# Endoglucanase 10 (GLU2) in Oryza sativa [Q84R49]

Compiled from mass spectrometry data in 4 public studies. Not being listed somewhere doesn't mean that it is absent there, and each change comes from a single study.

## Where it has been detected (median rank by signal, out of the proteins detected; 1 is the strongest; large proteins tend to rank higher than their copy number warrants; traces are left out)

- leaf	rank 1400 of 7500 (3 studies, 1000 to 2400)
- shoot	rank 1500 of 4300 (1 study)
- shoot (Oryza sativa with Rhizoctonia solani)	rank 1700 of 4300 (1 study)
- seed	rank 2100 of 6000 (1 study)

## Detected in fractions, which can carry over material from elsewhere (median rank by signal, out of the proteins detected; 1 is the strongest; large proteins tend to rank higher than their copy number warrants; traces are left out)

- shoot, extracellular vesicles	rank 1200 of 3900 (1 study)

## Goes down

- 150 mM NaCl (12 h) vs untreated [leaves of two-week-old hydroponically grown rice plants]: 3.3-fold (n=3)

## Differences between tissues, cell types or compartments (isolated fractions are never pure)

- seed vs leaf [Oryza sativa]: 1.7-fold lower (n=3)